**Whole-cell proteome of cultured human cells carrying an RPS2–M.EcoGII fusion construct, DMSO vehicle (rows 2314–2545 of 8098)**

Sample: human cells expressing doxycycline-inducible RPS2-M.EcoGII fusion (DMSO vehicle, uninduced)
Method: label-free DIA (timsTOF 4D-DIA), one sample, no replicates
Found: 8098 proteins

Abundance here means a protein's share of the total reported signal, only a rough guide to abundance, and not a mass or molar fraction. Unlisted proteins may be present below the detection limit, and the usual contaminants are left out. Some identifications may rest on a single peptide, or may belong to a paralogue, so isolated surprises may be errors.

| rank | gene | amount (ppm) |
| --- | --- | --- |
| 2314 | TMEM177 | 69 |
| 2315 | H1-6 | 69 |
| 2316 | ODR4 | 69 |
| 2317 | SCLY | 69 |
| 2318 | CALD1 | 69 |
| 2319 | DHRS7 | 69 |
| 2320 | THG1L | 69 |
| 2321 | MGST2 | 69 |
| 2322 | PCLAF | 69 |
| 2323 | FOXC1 | 69 |
| 2324 | DYNC1LI2 | 69 |
| 2325 | CDK5RAP3 | 69 |
| 2326 | STK3 | 69 |
| 2327 | SRI | 69 |
| 2328 | DTL | 69 |
| 2329 | PRC1 | 69 |
| 2330 | UTRN | 69 |
| 2331 | TRMT61A | 69 |
| 2332 | IDI1 | 69 |
| 2333 | MAGT1 | 69 |
| 2334 | KCTD12/KCTD16 | 69 |
| 2335 | PCK2 | 68 |
| 2336 | OCLN | 68 |
| 2337 | MYH14 | 68 |
| 2338 | BICD2 | 68 |
| 2339 | SDR39U1 | 68 |
| 2340 | BMP2K/AAK1 | 68 |
| 2341 | VPS4B | 68 |
| 2342 | SKIC2 | 68 |
| 2343 | RAB9A/RAB9B | 68 |
| 2344 | TSEN34 | 68 |
| 2345 | PEF1 | 68 |
| 2346 | XPNPEP3 | 68 |
| 2347 | MRPL3 | 68 |
| 2348 | OSBPL1A | 68 |
| 2349 | ADRM1 | 68 |
| 2350 | CAT | 68 |
| 2351 | MPST | 68 |
| 2352 | KDM3A/KDM3B | 68 |
| 2353 | LIMS1 | 68 |
| 2354 | NCAPD3 | 68 |
| 2355 | MRPL47 | 68 |
| 2356 | DDX20 | 67 |
| 2357 | UTP25 | 67 |
| 2358 | ARFGAP2 | 67 |
| 2359 | YIF1B | 67 |
| 2360 | TIMM50 | 67 |
| 2361 | PML | 67 |
| 2362 | GGPS1 | 67 |
| 2363 | RNF25 | 67 |
| 2364 | ZBTB33 | 67 |
| 2365 | C11orf68 | 67 |
| 2366 | RAB35 | 67 |
| 2367 | OGFR | 67 |
| 2368 | INTS13 | 67 |
| 2369 | PHKA2 | 67 |
| 2370 | NSMCE2 | 67 |
| 2371 | MSI1 | 67 |
| 2372 | ATG7 | 67 |
| 2373 | EMC2 | 67 |
| 2374 | PRKAA1 | 67 |
| 2375 | TMED4 | 67 |
| 2376 | IGBP1 | 67 |
| 2377 | XRCC1 | 67 |
| 2378 | TRMT6 | 67 |
| 2379 | MRPS25 | 67 |
| 2380 | AUP1 | 67 |
| 2381 | MAPK9 | 67 |
| 2382 | RTF1 | 66 |
| 2383 | SEC24D | 66 |
| 2384 | CHCHD1 | 66 |
| 2385 | SLC4A1AP | 66 |
| 2386 | SARS2 | 66 |
| 2387 | DACH1 | 66 |
| 2388 | GOLGA3 | 66 |
| 2389 | NUP85 | 66 |
| 2390 | TASOR | 66 |
| 2391 | ANKFY1 | 66 |
| 2392 | SPIN1 | 66 |
| 2393 | ARGLU1 | 66 |
| 2394 | PLCB3 | 66 |
| 2395 | OPA1 | 66 |
| 2396 | NOC4L | 66 |
| 2397 | VASP | 66 |
| 2398 | COX6C | 66 |
| 2399 | CDIPT | 66 |
| 2400 | RPL26L1 | 66 |
| 2401 | TRIM11 | 66 |
| 2402 | RBIS | 66 |
| 2403 | ACOT9 | 66 |
| 2404 | AP2S1 | 66 |
| 2405 | TMTC3 | 65 |
| 2406 | ARHGEF2 | 65 |
| 2407 | SMARCA1 | 65 |
| 2408 | TRUB1 | 65 |
| 2409 | MRPS16 | 65 |
| 2410 | KDM5C | 65 |
| 2411 | GTF3C2 | 65 |
| 2412 | STAT1 | 65 |
| 2413 | SDHC | 65 |
| 2414 | RAB27A | 65 |
| 2415 | HAGH | 65 |
| 2416 | YIPF4 | 65 |
| 2417 | INTS12 | 65 |
| 2418 | SGF29 | 65 |
| 2419 | VPS16 | 65 |
| 2420 | EEA1 | 65 |
| 2421 | LNPEP | 65 |
| 2422 | HLA-A | 65 |
| 2423 | MRPS31 | 65 |
| 2424 | FAHD1 | 65 |
| 2425 | PBX1/PBX2/PBX3 | 65 |
| 2426 | ISOC2 | 65 |
| 2427 | HEBP1 | 64 |
| 2428 | ESF1 | 64 |
| 2429 | AACS | 64 |
| 2430 | NAA30 | 64 |
| 2431 | LYPLAL1 | 64 |
| 2432 | VTI1B | 64 |
| 2433 | SNAP29 | 64 |
| 2434 | CLPX | 64 |
| 2435 | ATG3 | 64 |
| 2436 | NGDN | 64 |
| 2437 | ECI2 | 64 |
| 2438 | USP15 | 64 |
| 2439 | JMJD6 | 64 |
| 2440 | SLC12A2 | 64 |
| 2441 | PSMD5 | 64 |
| 2442 | RBM41 | 64 |
| 2443 | CREBBP | 64 |
| 2444 | GOLPH3L | 64 |
| 2445 | ZNF330 | 64 |
| 2446 | ABT1 | 64 |
| 2447 | MAP7 | 64 |
| 2448 | ARL6IP1 | 64 |
| 2449 | HLTF | 64 |
| 2450 | OSGEP | 64 |
| 2451 | LRPAP1 | 64 |
| 2452 | GBE1 | 64 |
| 2453 | CNPY3 | 64 |
| 2454 | EGLN1 | 64 |
| 2455 | CCNB2 | 64 |
| 2456 | SDAD1 | 64 |
| 2457 | MAP4K4 | 64 |
| 2458 | PATL1 | 64 |
| 2459 | NUP43 | 64 |
| 2460 | CAST | 64 |
| 2461 | PSMB7 | 64 |
| 2462 | ADO | 64 |
| 2463 | SPECC1L | 63 |
| 2464 | ARPIN | 63 |
| 2465 | ISY1 | 63 |
| 2466 | STK24 | 63 |
| 2467 | LEMD3 | 63 |
| 2468 | TTC5 | 63 |
| 2469 | KRI1 | 63 |
| 2470 | NIF3L1 | 63 |
| 2471 | HSDL1 | 63 |
| 2472 | TRIP4 | 63 |
| 2473 | MRPL41 | 63 |
| 2474 | RCN1 | 63 |
| 2475 | REXO4 | 63 |
| 2476 | CENPM | 63 |
| 2477 | LANCL1 | 63 |
| 2478 | MAP2K4 | 63 |
| 2479 | C1D | 63 |
| 2480 | ZC3HC1 | 63 |
| 2481 | MMS19 | 63 |
| 2482 | MCU | 63 |
| 2483 | CCDC93 | 63 |
| 2484 | MRPL45 | 63 |
| 2485 | MED20 | 63 |
| 2486 | RMND1 | 63 |
| 2487 | SREK1 | 63 |
| 2488 | ADAM10 | 63 |
| 2489 | BDH2 | 63 |
| 2490 | LATS1 | 63 |
| 2491 | ARL1 | 63 |
| 2492 | CC2D1A | 63 |
| 2493 | SAP30BP | 63 |
| 2494 | VCPIP1 | 63 |
| 2495 | DHX29 | 63 |
| 2496 | NT5C2 | 63 |
| 2497 | RNF138 | 63 |
| 2498 | METTL3 | 62 |
| 2499 | COMTD1 | 62 |
| 2500 | UROD | 62 |
| 2501 | GTF2F2 | 62 |
| 2502 | PRKAG1 | 62 |
| 2503 | MIF | 62 |
| 2504 | PFDN1 | 62 |
| 2505 | CRK | 62 |
| 2506 | VKORC1 | 62 |
| 2507 | DNAJB8/DNAJB2/DNAJB6 | 62 |
| 2508 | HTT | 62 |
| 2509 | L1RE1 | 62 |
| 2510 | PEX11B | 62 |
| 2511 | ARHGAP17 | 62 |
| 2512 | CIZ1 | 62 |
| 2513 | IRF3 | 62 |
| 2514 | ERGIC3 | 62 |
| 2515 | ANAPC5 | 62 |
| 2516 | HLA-C | 62 |
| 2517 | PDXDC1 | 62 |
| 2518 | RPAP2 | 62 |
| 2519 | USP8 | 62 |
| 2520 | CD46 | 62 |
| 2521 | TRAPPC3 | 62 |
| 2522 | GATB | 62 |
| 2523 | ATF1/CREB1 | 62 |
| 2524 | UBE2C | 62 |
| 2525 | CLIP1 | 62 |
| 2526 | SYNGR1 | 62 |
| 2527 | NOL7 | 62 |
| 2528 | EIF2AK2 | 62 |
| 2529 | HS2ST1 | 62 |
| 2530 | DBN1 | 62 |
| 2531 | SNRPE | 62 |
| 2532 | ANAPC1 | 61 |
| 2533 | TUT4 | 61 |
| 2534 | POGLUT3 | 61 |
| 2535 | GATAD2B | 61 |
| 2536 | LSG1 | 61 |
| 2537 | MRPL24 | 61 |
| 2538 | CBFB | 61 |
| 2539 | DNAJC10 | 61 |
| 2540 | PSRC1 | 61 |
| 2541 | NBN | 61 |
| 2542 | CLN5 | 61 |
| 2543 | PLK1 | 61 |
| 2544 | DPP9 | 61 |
| 2545 | SWAP70 | 61 |